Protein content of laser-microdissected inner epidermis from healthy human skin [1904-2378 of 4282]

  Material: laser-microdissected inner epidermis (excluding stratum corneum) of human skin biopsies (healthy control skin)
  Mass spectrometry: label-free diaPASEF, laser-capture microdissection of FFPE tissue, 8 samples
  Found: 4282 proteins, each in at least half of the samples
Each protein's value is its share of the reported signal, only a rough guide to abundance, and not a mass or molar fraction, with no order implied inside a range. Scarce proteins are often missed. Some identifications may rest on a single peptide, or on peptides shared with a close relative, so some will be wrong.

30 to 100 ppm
gene_name	accession	protein_name
ABCF2	Q9UG63	ATP-binding cassette sub-family F member 2
ABCF3	Q9NUQ8	ATP-binding cassette sub-family F member 3
ABHD10	Q9NUJ1	Palmitoyl-protein thioesterase ABHD10, mitochondrial
ABR	Q12979	Active breakpoint cluster region-related protein
ACAA1	P09110	3-ketoacyl-CoA thiolase, peroxisomal
ACAD8	Q9UKU7	Isobutyryl-CoA dehydrogenase, mitochondrial
ACADS	P16219	Short-chain specific acyl-CoA dehydrogenase, mitochondrial
ACAP2	Q15057	Arf-GAP with coiled-coil, ANK repeat and PH domain-containing protein 2
ACOT13	Q9NPJ3	Acyl-coenzyme A thioesterase 13
ACOT9	Q9Y305	Acyl-coenzyme A thioesterase 9, mitochondrial
ACTN1	P12814	Alpha-actinin-1
ADI1	Q9BV57	Acireductone dioxygenase
ADNP	Q9H2P0	Activity-dependent neuroprotector homeobox protein
ADPRS	Q9NX46	ADP-ribosylhydrolase ARH3
ADSL	P30566	Adenylosuccinate lyase
AEBP1	Q8IUX7	Adipocyte enhancer-binding protein 1
AGFG1	P52594	Arf-GAP domain and FG repeat-containing protein 1
AGK	Q53H12	Acylglycerol kinase, mitochondrial
AIMP2	Q13155	Aminoacyl tRNA synthase complex-interacting multifunctional protein 2
AIP	O00170	AH receptor-interacting protein
ALDH18A1	P54886	Delta-1-pyrroline-5-carboxylate synthase
ALDH1A1	P00352	Aldehyde dehydrogenase 1A1
ALDH5A1	P51649	Succinate-semialdehyde dehydrogenase, mitochondrial
AMDHD2	Q9Y303	N-acetylglucosamine-6-phosphate deacetylase
ANKRD17	O75179	Ankyrin repeat domain-containing protein 17
ANKRD22	Q5VYY1	Ankyrin repeat domain-containing protein 22
ANP32E	Q9BTT0	Acidic leucine-rich nuclear phosphoprotein 32 family member E
ANXA9	O76027	Annexin A9
AP1M2	Q9Y6Q5	AP-1 complex subunit mu-2
AP2A2	O94973	AP-2 complex subunit alpha-2
AP3B1	O00203	AP-3 complex subunit beta-1
AP3D1	O14617	AP-3 complex subunit delta-1
AP3S1	Q92572	AP-3 complex subunit sigma-1
APOA2	P02652	Apolipoprotein A-II
ARL3	P36405	ADP-ribosylation factor-like protein 3
ARMC10	Q8N2F6	Armadillo repeat-containing protein 10
ASCC2	Q9H1I8	Activating signal cointegrator 1 complex subunit 2
ASMTL	O95671	Probable bifunctional dTTP/UTP pyrophosphatase/methyltransferase protein
ATP13A1	Q9HD20	Endoplasmic reticulum transmembrane helix translocase
ATP5PF	P18859	ATP synthase peripheral stalk subunit F6, mitochondrial
ATP6V0C	P27449	V-type proton ATPase 16 kDa proteolipid subunit c
ATP6V1F	Q16864	V-type proton ATPase subunit F
ATXN2	Q99700	Ataxin-2
ATXN3	P54252	Ataxin-3
BACC1	Q8IXM2	BPTF-associated chromatin complex component 1
BCAS2	O75934	Pre-mRNA-splicing factor SPF27
BCKDHA	P12694	2-oxoisovalerate dehydrogenase subunit alpha, mitochondrial
BCL2L13	Q9BXK5	Bcl-2-like protein 13
BOLA2	Q9H3K6	BolA-like protein 2
BRD4	O60885	Bromodomain-containing protein 4
BTF3L4	Q96K17	Transcription factor BTF3 homolog 4
C11orf54	Q9H0W9	Ester hydrolase C11orf54
C1orf198	Q9H425	Uncharacterized protein C1orf198
CAB39	Q9Y376	Calcium-binding protein 39
CAMK1	Q14012	Calcium/calmodulin-dependent protein kinase type 1
CAMK2D	Q13557	Calcium/calmodulin-dependent protein kinase type II subunit delta
CAPN2	P17655	Calpain-2 catalytic subunit
CAPN7	Q9Y6W3	Calpain-7
CASP3	P42574	Caspase-3
CCDC124	Q96CT7	Coiled-coil domain-containing protein 124
CCDC9	Q9Y3X0	Coiled-coil domain-containing protein 9
CCR7	P32248	C-C chemokine receptor type 7
CCS	O14618	Copper chaperone for superoxide dismutase
CDKN2AIP	Q9NXV6	CDKN2A-interacting protein
CELF1	Q92879	CUGBP Elav-like family member 1
CEPT1	Q9Y6K0	Choline/ethanolaminephosphotransferase 1
CFAP20	Q9Y6A4	Cilia- and flagella-associated protein 20
CHMP2B	Q9UQN3	Charged multivesicular body protein 2b
CHMP6	Q96FZ7	Charged multivesicular body protein 6
CHTOP	Q9Y3Y2	Chromatin target of PRMT1 protein
CIAO2B	Q9Y3D0	Cytosolic iron-sulfur assembly component 2B
CISD2	Q8N5K1	CDGSH iron-sulfur domain-containing protein 2
CLCA2	Q9UQC9	Calcium-activated chloride channel regulator 2
CLPP	Q16740	ATP-dependent Clp protease proteolytic subunit, mitochondrial
CNIH4	Q9P003	Protein cornichon homolog 4
CNOT1	A5YKK6	CCR4-NOT transcription complex subunit 1
COBLL1	Q53SF7	Cordon-bleu protein-like 1
COMMD2	Q86X83	COMM domain-containing protein 2
COPS2	P61201	COP9 signalosome complex subunit 2
COPS7A	Q9UBW8	COP9 signalosome complex subunit 7a
COQ8A	Q8NI60	Atypical kinase COQ8A, mitochondrial
COQ9	O75208	Ubiquinone biosynthesis protein COQ9, mitochondrial
COX20	Q5RI15	Cytochrome c oxidase assembly protein COX20, mitochondrial
COX6A1	P12074	Cytochrome c oxidase subunit 6A1, mitochondrial
COX6B1	P14854	Cytochrome c oxidase subunit 6B1
COX7B	P24311	Cytochrome c oxidase subunit 7B, mitochondrial
CPPED1	Q9BRF8	Serine/threonine-protein phosphatase CPPED1
CPSF1	Q10570	Cleavage and polyadenylation specificity factor subunit 1
CPVL	Q9H3G5	Probable serine carboxypeptidase CPVL
CSK	P41240	Tyrosine-protein kinase CSK
CSNK2A2	P19784	Casein kinase II subunit alpha'
CST6	Q15828	Cystatin-M
CTNNBL1	Q8WYA6	Beta-catenin-like protein 1
CTSC	P53634	Dipeptidyl peptidase 1
CUL1	Q13616	Cullin-1
CUL5	Q93034	Cullin-5
CZIB	Q9NWV4	CXXC motif containing zinc binding protein
DAP3	P51398	Small ribosomal subunit protein mS29
DBR1	Q9UK59	Lariat debranching enzyme
DBT	P11182	Lipoamide acyltransferase component of branched-chain alpha-keto acid dehydrogenase complex, mitochondrial
DCAKD	Q8WVC6	Dephospho-CoA kinase domain-containing protein
DCTN4	Q9UJW0	Dynactin subunit 4
DDX39A	O00148	ATP-dependent RNA helicase DDX39A
DERPC	P0CG12	Decreased expression in renal and prostate cancer protein
DHCR24	Q15392	Delta(24)-sterol reductase
DHRS4	Q9BTZ2	Dehydrogenase/reductase SDR family member 4
DHRS7	Q9Y394	Dehydrogenase/reductase SDR family member 7
DHX29	Q7Z478	ATP-dependent RNA helicase DHX29
DIABLO	Q9NR28	Diablo IAP-binding mitochondrial protein
DIS3	Q9Y2L1	Exosome complex exonuclease RRP44
DNAJB6	O75190	DnaJ homolog subfamily B member 6
DNAJC7	Q99615	DnaJ homolog subfamily C member 7
DNAJC9	Q8WXX5	DnaJ homolog subfamily C member 9
DNPH1	O43598	5-hydroxymethyl-dUMP N-hydrolase
DPM3	Q9P2X0	Dolichol-phosphate mannosyltransferase subunit 3
DPY30	Q9C005	Protein dpy-30 homolog
DPYSL4	O14531	Dihydropyrimidinase-related protein 4
DTYMK	P23919	Thymidylate kinase
DUOX1	Q9NRD9	Dual oxidase 1
DUT	P33316	Deoxyuridine 5'-triphosphate nucleotidohydrolase, mitochondrial
EBP	Q15125	3-beta-hydroxysteroid-Delta(8),Delta(7)-isomerase
ECHDC1	Q9NTX5	Ethylmalonyl-CoA decarboxylase
EDC4	Q6P2E9	Enhancer of mRNA-decapping protein 4
EDF1	O60869	Endothelial differentiation-related factor 1
EEF1E1	O43324	Eukaryotic translation elongation factor 1 epsilon-1
EFS	O43281	Embryonal Fyn-associated substrate
ELMO3	Q96BJ8	Engulfment and cell motility protein 3
ELMOD2	Q8IZ81	ELMO domain-containing protein 2
EMC8	O43402	ER membrane protein complex subunit 8
ENDOU	P21128	Uridylate-specific endoribonuclease
ENOPH1	Q9UHY7	Enolase-phosphatase E1
EPB41	P11171	Protein 4.1
EPS15	P42566	Epidermal growth factor receptor substrate 15
EPS8L1	Q8TE68	Epidermal growth factor receptor kinase substrate 8-like protein 1
ERC1	Q8IUD2	ELKS/Rab6-interacting/CAST family member 1
ERGIC3	Q9Y282	Endoplasmic reticulum-Golgi intermediate compartment protein 3
ERI3	O43414	ERI1 exoribonuclease 3
ERLIN1	O75477	Erlin-1
ESYT2	A0FGR8	Extended synaptotagmin-2
ETFDH	Q16134	Electron transfer flavoprotein-ubiquinone oxidoreductase, mitochondrial
ETHE1	O95571	Persulfide dioxygenase ETHE1, mitochondrial
EXOSC1	Q9Y3B2	Exosome complex component CSL4
EXOSC10	Q01780	Exosome complex component 10
EXOSC3	Q9NQT5	Exosome complex component RRP40
EXOSC4	Q9NPD3	Exosome complex component RRP41
EXOSC9	Q06265	Exosome complex component RRP45
EXPH5	Q8NEV8	Exophilin-5
FAF1	Q9UNN5	FAS-associated factor 1
FAM162A	Q96A26	Protein FAM162A
FAM83G	A6ND36	Protein FAM83G
FKBP8	Q14318	Peptidyl-prolyl cis-trans isomerase FKBP8
FNTA	P49354	Protein farnesyltransferase/geranylgeranyltransferase type-1 subunit alpha
FRMD8	Q9BZ67	FERM domain-containing protein 8
FTSJ3	Q8IY81	pre-rRNA 2'-O-ribose RNA methyltransferase FTSJ3
FYCO1	Q9BQS8	FYVE and coiled-coil domain-containing protein 1
GAMT	Q14353	Guanidinoacetate N-methyltransferase
GATAD2B	Q8WXI9	Transcriptional repressor p66-beta
GBA1	P04062	Lysosomal acid glucosylceramidase
GBP1	P32455	Guanylate-binding protein 1
GCDH	Q92947	Glutaryl-CoA dehydrogenase, mitochondrial
GCLC	P48506	Glutamate--cysteine ligase catalytic subunit
GFM1	Q96RP9	Elongation factor G, mitochondrial
GFPT1	Q06210	Glutamine--fructose-6-phosphate aminotransferase [isomerizing] 1
GIGYF2	Q6Y7W6	GRB10-interacting GYF protein 2
GIPC1	O14908	PDZ domain-containing protein GIPC1
GIT1	Q9Y2X7	ARF GTPase-activating protein GIT1
GIT2	Q14161	ARF GTPase-activating protein GIT2
GNA13	Q14344	Guanine nucleotide-binding protein subunit alpha-13
GNL1	P36915	Guanine nucleotide-binding protein-like 1
GOLGA3	Q08378	Golgin subfamily A member 3
GPT2	Q8TD30	Alanine aminotransferase 2
GRIPAP1	Q4V328	GRIP1-associated protein 1
GSK3B	P49841	Glycogen synthase kinase-3 beta
GTF2F2	P13984	General transcription factor IIF subunit 2
GTPBP4	Q9BZE4	GTP-binding protein 4
GYS1	P13807	Glycogen [starch] synthase, muscle
HAL	P42357	Histidine ammonia-lyase
HEBP2	Q9Y5Z4	Heme-binding protein 2
HECTD1	Q9ULT8	E3 ubiquitin-protein ligase HECTD1
HERC4	Q5GLZ8	Probable E3 ubiquitin-protein ligase HERC4
HMGN1	P05114	Non-histone chromosomal protein HMG-14
HOOK3	Q86VS8	Protein Hook homolog 3
HS1BP3	Q53T59	HCLS1-binding protein 3
HS3ST1	O14792	Heparan sulfate glucosamine 3-O-sulfotransferase 1
HTATIP2	Q9BUP3	Protein HTATIP2
HTATSF1	O43719	17S U2 SnRNP complex component HTATSF1
HTRA2	O43464	Serine protease HTRA2, mitochondrial
HTT	P42858	Huntingtin
HYOU1	Q9Y4L1	Hypoxia up-regulated protein 1
IBA57	Q5T440	Iron-sulfur cluster assembly factor IBA57, mitochondrial
IDH3G	P51553	Isocitrate dehydrogenase [NAD] subunit gamma, mitochondrial
IGF2R	P11717	Cation-independent mannose-6-phosphate receptor
IGSF8	Q969P0	Immunoglobulin superfamily member 8
IK	Q13123	Protein Red
ILK	Q13418	Scaffold protein ILK
ILKAP	Q9H0C8	Integrin-linked kinase-associated serine/threonine phosphatase 2C
INF2	Q27J81	Inverted formin-2
INPP1	P49441	Inositol polyphosphate 1-phosphatase
IRGQ	Q8WZA9	Immunity-related GTPase family Q protein
ITGB5	P18084	Integrin beta-5
ITPR3	Q14573	Inositol 1,4,5-trisphosphate-gated calcium channel ITPR3
KDSR	Q06136	3-ketodihydrosphingosine reductase
KEAP1	Q14145	Kelch-like ECH-associated protein 1
KGD4	P82909	Alpha-ketoglutarate dehydrogenase component 4
KIF13A	Q9H1H9	Kinesin-like protein KIF13A
KIF1B	O60333	Kinesin-like protein KIF1B
KLC1	Q07866	Kinesin light chain 1
KPNA3	O00505	Importin subunit alpha-4
LAMB2	P55268	Laminin subunit beta-2
LAMC1	P11047	Laminin subunit gamma-1
LBR	Q14739	Delta(14)-sterol reductase LBR
LEMD3	Q9Y2U8	Inner nuclear membrane protein Man1
LGALS3BP	Q08380	Galectin-3-binding protein
LMF2	Q9BU23	Lipase maturation factor 2
LPP	Q93052	Lipoma-preferred partner
LRRC1	Q9BTT6	Leucine-rich repeat-containing protein 1
LRRC57	Q8N9N7	Leucine-rich repeat-containing protein 57
LRSAM1	Q6UWE0	E3 ubiquitin-protein ligase LRSAM1
LSM3	P62310	U6 snRNA-associated Sm-like protein LSm3
LSM6	P62312	U6 snRNA-associated Sm-like protein LSm6
LXN	Q9BS40	Latexin
LZTFL1	Q9NQ48	Leucine zipper transcription factor-like protein 1
MACROH2A2	Q9P0M6	Core histone macro-H2A.2
MAD1L1	Q9Y6D9	Mitotic spindle assembly checkpoint protein MAD1
MAP2	P11137	Microtubule-associated protein 2
MAP7	Q14244	Ensconsin
MAP7D1	Q3KQU3	MAP7 domain-containing protein 1
MAPK1IP1L	Q8NDC0	MAPK-interacting and spindle-stabilizing protein-like
MAPRE3	Q9UPY8	Microtubule-associated protein RP/EB family member 3
MARK2	Q7KZI7	Serine/threonine-protein kinase MARK2
MAVS	Q7Z434	Mitochondrial antiviral-signaling protein
METAP1	P53582	Methionine aminopeptidase 1
MFN2	O95140	Mitofusin-2
MICALL1	Q8N3F8	MICAL-like protein 1
MMAB	Q96EY8	Corrinoid adenosyltransferase MMAB
MMP14	P50281	Matrix metalloproteinase-14
MMUT	P22033	Methylmalonyl-CoA mutase, mitochondrial
MOB2	Q70IA6	MOB kinase activator 2
MOB4	Q9Y3A3	MOB-like protein phocein
MRE11	P49959	Double-strand break repair protein MRE11
MROH1	Q8NDA8	Maestro heat-like repeat-containing protein family member 1
MRPL19	P49406	Large ribosomal subunit protein bL19m
MRPL58	Q14197	Large ribosomal subunit protein mL62
MRPS23	Q9Y3D9	Small ribosomal subunit protein mS23
MRPS28	Q9Y2Q9	Small ribosomal subunit protein bS1m
MT-ND5	P03915	NADH-ubiquinone oxidoreductase chain 5
MTCH1	Q9NZJ7	Mitochondrial carrier homolog 1
MTOR	P42345	Serine/threonine-protein kinase mTOR
MYO1E	Q12965	Unconventional myosin-Ie
MYO5A	Q9Y4I1	Unconventional myosin-Va
NAT10	Q9H0A0	RNA cytidine acetyltransferase
NAXD	Q8IW45	ATP-dependent (S)-NAD(P)H-hydrate dehydratase
NDUFA4L2	Q9NRX3	NADH dehydrogenase [ubiquinone] 1 alpha subcomplex subunit 4-like 2
NDUFA5	Q16718	NADH dehydrogenase [ubiquinone] 1 alpha subcomplex subunit 5
NDUFA7	O95182	NADH dehydrogenase [ubiquinone] 1 alpha subcomplex subunit 7
NDUFB9	Q9Y6M9	NADH dehydrogenase [ubiquinone] 1 beta subcomplex subunit 9
NDUFC2	O95298	NADH dehydrogenase [ubiquinone] 1 subunit C2
NDUFS4	O43181	NADH dehydrogenase [ubiquinone] iron-sulfur protein 4, mitochondrial
NDUFS8	O00217	NADH dehydrogenase [ubiquinone] iron-sulfur protein 8, mitochondrial
NEDD4	P46934	E3 ubiquitin-protein ligase NEDD4
NEDD4L	Q96PU5	E3 ubiquitin-protein ligase NEDD4-like
NELFB	Q8WX92	Negative elongation factor B
NELFE	P18615	Negative elongation factor E
NEMF	O60524	Ribosome quality control complex subunit NEMF
NFIA	Q12857	Nuclear factor 1 A-type
NFIB	O00712	Nuclear factor 1 B-type
NFIX	Q14938	Nuclear factor 1 X-type
NFYC	Q13952	Nuclear transcription factor Y subunit gamma
NIF3L1	Q9GZT8	NIF3-like protein 1
NOL3	O60936	Nucleolar protein 3
NOMO3	P69849	BOS complex subunit NOMO3
NPEPL1	Q8NDH3	Probable aminopeptidase NPEPL1
NPLOC4	Q8TAT6	Nuclear protein localization protein 4 homolog
NRDC	O43847	Nardilysin
NT5DC1	Q5TFE4	5'-nucleotidase domain-containing protein 1
NUB1	Q9Y5A7	NEDD8 ultimate buster 1
NUCKS1	Q9H1E3	Nuclear ubiquitous casein and cyclin-dependent kinase substrate 1
NUP133	Q8WUM0	Nuclear pore complex protein Nup133
NUP153	P49790	Nuclear pore complex protein Nup153
NUP155	O75694	Nuclear pore complex protein Nup155
NUP35	Q8NFH5	Nucleoporin NUP35
NUP62	P37198	Nuclear pore glycoprotein p62
NUP85	Q9BW27	Nuclear pore complex protein Nup85
OSBPL8	Q9BZF1	Oxysterol-binding protein-related protein 8
OTULIN	Q96BN8	Ubiquitin thioesterase otulin
PAK2	Q13177	Serine/threonine-protein kinase PAK 2
PALLD	Q8WX93	Palladin
PARD3	Q8TEW0	Partitioning defective 3 homolog
PARD6G	Q9BYG4	Partitioning defective 6 homolog gamma
PBDC1	Q9BVG4	Protein PBDC1
PCCB	P05166	Propionyl-CoA carboxylase beta chain, mitochondrial
PCM1	Q15154	Pericentriolar material 1 protein
PDCD11	Q14690	Protein RRP5 homolog
PDE12	Q6L8Q7	2',5'-phosphodiesterase 12
PDK1	Q15118	[Pyruvate dehydrogenase (acetyl-transferring)] kinase isozyme 1, mitochondrial
PELP1	Q8IZL8	Proline-, glutamic acid- and leucine-rich protein 1
PES1	O00541	Pescadillo homolog
PFAS	O15067	Phosphoribosylformylglycinamidine synthase
PFDN6	O15212	Prefoldin subunit 6
PI4KA	P42356	Phosphatidylinositol 4-kinase alpha
PICALM	Q13492	Phosphatidylinositol-binding clathrin assembly protein
PIN4	Q9Y237	Peptidyl-prolyl cis-trans isomerase NIMA-interacting 4
PIR	O00625	Pirin
PITRM1	Q5JRX3	Presequence protease, mitochondrial
PKN2	Q16513	Serine/threonine-protein kinase N2
PKP4	Q99569	Plakophilin-4
PLCD1	P51178	1-phosphatidylinositol 4,5-bisphosphate phosphodiesterase delta-1
PLPBP	O94903	Pyridoxal phosphate homeostasis protein
PMM2	O15305	Phosphomannomutase 2
PMPCA	Q10713	Mitochondrial-processing peptidase subunit alpha
PMPCB	O75439	Mitochondrial-processing peptidase subunit beta
PNN	Q9H307	Pinin
PNPT1	Q8TCS8	Polyribonucleotide nucleotidyltransferase 1, mitochondrial
POLD1	P28340	DNA polymerase delta catalytic subunit
POLDIP3	Q9BY77	Polymerase delta-interacting protein 3
PON2	Q15165	Serum paraoxonase/arylesterase 2
PPFIBP1	Q86W92	Liprin-beta-1
PPIL1	Q9Y3C6	Peptidyl-prolyl cis-trans isomerase-like 1
PPIL3	Q9H2H8	Peptidyl-prolyl cis-trans isomerase-like 3
PPM1A	P35813	Protein phosphatase 1A
PPM1G	O15355	Protein phosphatase 1G
PPOX	P50336	Protoporphyrinogen oxidase
PPP1R14B	Q96C90	Protein phosphatase 1 regulatory subunit 14B
PPP2R5D	Q14738	Serine/threonine-protein phosphatase 2A 56 kDa regulatory subunit delta isoform
PPP4C	P60510	Serine/threonine-protein phosphatase 4 catalytic subunit
PREB	Q9HCU5	Guanine nucleotide-exchange factor SEC12
PRKAG1	P54619	5'-AMP-activated protein kinase subunit gamma-1
PRKAR1A	P10644	cAMP-dependent protein kinase type I-alpha regulatory subunit
PRKCD	Q05655	Protein kinase C delta type
PRNP	P04156	Major prion protein
PRPF31	Q8WWY3	U4/U6 small nuclear ribonucleoprotein Prp31
PRPF40A	O75400	Pre-mRNA-processing factor 40 homolog A
PRRC1	Q96M27	Protein PRRC1
PRRC2C	Q9Y520	Protein PRRC2C
PSIP1	O75475	PC4 and SFRS1-interacting protein
PSMB10	P40306	Proteasome subunit beta type-10
PSMB9	P28065	Proteasome subunit beta type-9
PSME3	P61289	Proteasome activator complex subunit 3
PSMF1	Q92530	Proteasome inhibitor PI31 subunit
PTCD3	Q96EY7	Small ribosomal subunit protein mS39
PTPN1	P18031	Tyrosine-protein phosphatase non-receptor type 1
PTPN13	Q12923	Tyrosine-protein phosphatase non-receptor type 13
PTPRA	P18433	Receptor-type tyrosine-protein phosphatase alpha
PTPRF	P10586	Receptor-type tyrosine-protein phosphatase F
PTPRZ1	P23471	Receptor-type tyrosine-protein phosphatase zeta
PURB	Q96QR8	Transcriptional regulator protein Pur-beta
PUS7	Q96PZ0	Pseudouridylate synthase 7 homolog
QNG1	Q5T6V5	Queuosine 5'-phosphate N-glycosylase/hydrolase
RAB11FIP1	Q6WKZ4	Rab11 family-interacting protein 1
RAB21	Q9UL25	Ras-related protein Rab-21
RAB27A	P51159	Ras-related protein Rab-27A
RAD21	O60216	Double-strand-break repair protein rad21 homolog
RANBP3	Q9H6Z4	Ran-binding protein 3
RAP1GDS1	P52306	Rap1 GTPase-GDP dissociation stimulator 1
RAP2C	Q9Y3L5	Ras-related protein Rap-2c
RBP1	P09455	Retinol-binding protein 1
RDH11	Q8TC12	Retinol dehydrogenase 11
REL	Q04864	Proto-oncogene c-Rel
RELA	Q04206	Transcription factor p65
RELCH	Q9P260	RAB11-binding protein RELCH
RER1	O15258	Protein RER1
RHOT2	Q8IXI1	Mitochondrial Rho GTPase 2
RIC8A	Q9NPQ8	Chaperone Ric-8A
RIGI	O95786	Antiviral innate immune response receptor RIG-I
RMDN1	Q96DB5	Regulator of microtubule dynamics protein 1
RPA3	P35244	Replication protein A 14 kDa subunit
RPF2	Q9H7B2	Ribosome production factor 2 homolog
RPL37A	P61513	Large ribosomal subunit protein eL43
RPRD1B	Q9NQG5	Regulation of nuclear pre-mRNA domain-containing protein 1B
RPS4Y1	P22090	Small ribosomal subunit protein eS4, Y isoform 1
RPS6KA1	Q15418	Ribosomal protein S6 kinase alpha-1
RRAGC	Q9HB90	Ras-related GTP-binding protein C
RRM2B	Q7LG56	Ribonucleoside-diphosphate reductase subunit M2 B
RRP1	P56182	Ribosomal RNA processing protein 1 homolog A
RRP12	Q5JTH9	RRP12-like protein
RSU1	Q15404	Ras suppressor protein 1
S100A7	P31151	Protein S100-A7
S100A9	P06702	Protein S100-A9
SACM1L	Q9NTJ5	Phosphatidylinositol-3-phosphatase SAC1
SAMHD1	Q9Y3Z3	Deoxynucleoside triphosphate triphosphohydrolase SAMHD1
SARS2	Q9NP81	Serine--tRNA ligase, mitochondrial
SCAMP3	O14828	Secretory carrier-associated membrane protein 3
SCFD1	Q8WVM8	Sec1 family domain-containing protein 1
SCRN2	Q96FV2	Secernin-2
SDC4	P31431	Syndecan-4
SEC11A	P67812	Signal peptidase complex catalytic subunit SEC11A
SEC13	P55735	Protein SEC13 homolog
SEC23B	Q15437	Protein transport protein Sec23B
SEC24B	O95487	Protein transport protein Sec24B
SERPINA1	P01009	Alpha-1-antitrypsin
SERPINB3	P29508	Serpin B3
SF3B4	Q15427	Splicing factor 3B subunit 4
SFXN1	Q9H9B4	Sideroflexin-1
SH3BP1	Q9Y3L3	SH3 domain-binding protein 1
SHPK	Q9UHJ6	Sedoheptulokinase
SIAE	Q9HAT2	Sialate O-acetylesterase
SKIC8	Q9GZS3	Superkiller complex protein 8
SLTM	Q9NWH9	SAFB-like transcription modulator
SNAP23	O00161	Synaptosomal-associated protein 23
SNAP29	O95721	Synaptosomal-associated protein 29
SNAPIN	O95295	SNARE-associated protein Snapin
SNF8	Q96H20	Vacuolar-sorting protein SNF8
SNRNP40	Q96DI7	U5 small nuclear ribonucleoprotein 40 kDa protein
SPCS1	Q9Y6A9	Signal peptidase complex subunit 1
SPRYD4	Q8WW59	SPRY domain-containing protein 4
SRA1	Q9HD15	Steroid receptor RNA activator 1
SRP72	O76094	Signal recognition particle subunit SRP72
SRPRB	Q9Y5M8	Signal recognition particle receptor subunit beta
STAM2	O75886	Signal transducing adapter molecule 2
STAMBP	O95630	STAM-binding protein
STK38	Q15208	Serine/threonine-protein kinase 38
STUB1	Q9UNE7	E3 ubiquitin-protein ligase CHIP
STX12	Q86Y82	Syntaxin-12
STX4	Q12846	Syntaxin-4
STXBP2	Q15833	Syntaxin-binding protein 2
STXBP3	O00186	Syntaxin-binding protein 3
TAOK3	Q9H2K8	Serine/threonine-protein kinase TAO3
TAP1	Q03518	Antigen peptide transporter 1
TBC1D15	Q8TC07	TBC1 domain family member 15
TBC1D9B	Q66K14	TBC1 domain family member 9B
TBCB	Q99426	Tubulin-folding cofactor B
TBL3	Q12788	Transducin beta-like protein 3
TCOF1	Q13428	Treacle protein
TGM5	O43548	Protein-glutamine gamma-glutamyltransferase 5
THEM6	Q8WUY1	Protein THEM6
TIMM13	Q9Y5L4	Mitochondrial import inner membrane translocase subunit Tim13
TIPRL	O75663	TIP41-like protein
TJP2	Q9UDY2	Tight junction protein 2
TM9SF2	Q99805	Transmembrane 9 superfamily member 2
TM9SF4	Q92544	Transmembrane 9 superfamily member 4
TMBIM1	Q969X1	Protein lifeguard 3
TMEM245	Q9H330	Transmembrane protein 245
TMT1A	Q9H8H3	Thiol S-methyltransferase TMT1A
TMTC3	Q6ZXV5	Protein O-mannosyl-transferase TMTC3
TOM1L1	O75674	TOM1-like protein 1
TP53RK	Q96S44	EKC/KEOPS complex subunit TP53RK
TRADD	Q15628	Tumor necrosis factor receptor type 1-associated DEATH domain protein
TRAPPC1	Q9Y5R8	Trafficking protein particle complex subunit 1
TRAPPC4	Q9Y296	Trafficking protein particle complex subunit 4
TRPM4	Q8TD43	Transient receptor potential cation channel subfamily M member 4
TTC1	Q99614	Tetratricopeptide repeat protein 1
TXNDC12	O95881	Thioredoxin domain-containing protein 12
TXNDC5	Q8NBS9	Thioredoxin domain-containing protein 5
TXNRD2	Q9NNW7	Thioredoxin reductase 2, mitochondrial
UBA6	A0AVT1	Ubiquitin-like modifier-activating enzyme 6
UBAP2L	Q14157	Ubiquitin-associated protein 2-like
UFM1	P61960	Ubiquitin-fold modifier 1
UQCR10	Q9UDW1	Cytochrome b-c1 complex subunit 9
USP10	Q14694	Ubiquitin carboxyl-terminal hydrolase 10
USP15	Q9Y4E8	Ubiquitin carboxyl-terminal hydrolase 15
UTP3	Q9NQZ2	Something about silencing protein 10
VAMP5	O95183	Vesicle-associated membrane protein 5
VMA21	Q3ZAQ7	Vacuolar ATPase assembly integral membrane protein VMA21
VPS33A	Q96AX1	Vacuolar protein sorting-associated protein 33A
VPS39	Q96JC1	Vam6/Vps39-like protein
VPS45	Q9NRW7	Vacuolar protein sorting-associated protein 45
VPS4A	Q9UN37	Vacuolar protein sorting-associated protein 4A
VTI1B	Q9UEU0	Vesicle transport through interaction with t-SNAREs homolog 1B
WASH3P	C4AMC7	Putative WAS protein family homolog 3
WBP11	Q9Y2W2	WW domain-binding protein 11
WDFY1	Q8IWB7	WD repeat and FYVE domain-containing protein 1
WDR12	Q9GZL7	Ribosome biogenesis protein WDR12
WDR13	Q9H1Z4	WD repeat-containing protein 13
WDR26	Q9H7D7	WD repeat-containing protein 26
WDR47	O94967	WD repeat-containing protein 47
WRNIP1	Q96S55	ATPase WRNIP1
XPC	Q01831	DNA repair protein complementing XP-C cells
XPO5	Q9HAV4	Exportin-5
XRCC1	P18887	DNA repair protein XRCC1
XRN1	Q8IZH2	5'-3' exoribonuclease 1
YES1	P07947	Tyrosine-protein kinase Yes
YLPM1	P49750	YLP motif-containing protein 1
YTHDF2	Q9Y5A9	YTH domain-containing family protein 2
ZCCHC8	Q6NZY4	Zinc finger CCHC domain-containing protein 8
ZDHHC5	Q9C0B5	Palmitoyltransferase ZDHHC5